== Dehydrogenase/reductase 7 like 1 (Dhrs7l), Mus musculus ==

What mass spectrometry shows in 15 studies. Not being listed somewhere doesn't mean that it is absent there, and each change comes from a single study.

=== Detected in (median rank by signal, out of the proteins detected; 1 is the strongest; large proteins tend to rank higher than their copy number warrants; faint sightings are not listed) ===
liver: #2800 of 5700 (15 studies, middle half 2300 to 2900)

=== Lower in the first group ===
hepatocyte Tsc1 knockout with RagA GTP vs wild type — livers of adult female mice after 24 h fasting — 1.8-fold (n=4)

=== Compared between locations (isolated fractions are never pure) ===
liver vs brain — Mus musculus — 3.1-fold higher (n=2)